Drosophila melanogaster Replication factor C subunit 2 (RfC4)

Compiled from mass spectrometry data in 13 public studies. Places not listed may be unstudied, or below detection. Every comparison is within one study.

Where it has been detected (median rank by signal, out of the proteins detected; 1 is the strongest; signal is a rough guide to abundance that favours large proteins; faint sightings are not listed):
- preblastoderm embryo extract [rank 460 of 2500 (1 study)]
- S2R+ cells [rank 1300 of 4200 (1 study)]
- whole body [rank 2600 of 4900 (2 studies, 900 to 4300)]
- testis [rank 3400 of 5700 (1 study)]
- larva [rank 3300 of 5000 (1 study)]
- prepupa [rank 4400 of 6900 (1 study)]

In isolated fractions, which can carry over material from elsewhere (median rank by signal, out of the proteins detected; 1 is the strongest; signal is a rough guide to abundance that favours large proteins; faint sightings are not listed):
- embryo, nucleus [rank 140 of 3600 (1 study)]
- embryo, nuclear matrix [rank 160 of 1300 (1 study)]
- Kc167 cells, nucleus [rank 310 of 3600 (1 study)]
- S2 cells, lipid droplets [rank 690 of 4100 (1 study)]
- L2-4 cells, final pellet [rank 660 of 3300 (1 study)]
- L2-4 cells, soluble nuclear extract [rank 720 of 3800 (1 study)]
- L2-4 cells, membranes [rank 860 of 3900 (1 study)]
- L2-4 cells, chromatin [rank 890 of 3400 (1 study)]

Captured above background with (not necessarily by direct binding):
- nucleic acid affinity pull-downs from lysates of Drosophila melanogaster S2 cells; double-stranded ISD vs single-stranded ISD DNA: 9.5-fold (n=3)
- nuclear extracts of Drosophila S2 cells; hangover-GFP anti-GFP IP vs untagged control anti-GFP IP: 5.8-fold (n=3)